# Chlamydomonas reinhardtii Ion transport domain-containing protein (CHLRE_09g390578v5)

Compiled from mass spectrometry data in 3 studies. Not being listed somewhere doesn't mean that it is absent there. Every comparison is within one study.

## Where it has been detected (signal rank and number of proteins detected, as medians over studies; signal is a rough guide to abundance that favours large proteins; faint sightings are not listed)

cultured cells: no. 7500 of 11000 (1 study)

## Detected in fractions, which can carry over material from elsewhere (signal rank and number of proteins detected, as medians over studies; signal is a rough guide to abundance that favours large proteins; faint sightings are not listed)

cultured cells, extracellular vesicles: no. 170 of 1400 (1 study)
cultured cells, cilia: no. 210 of 820 (1 study)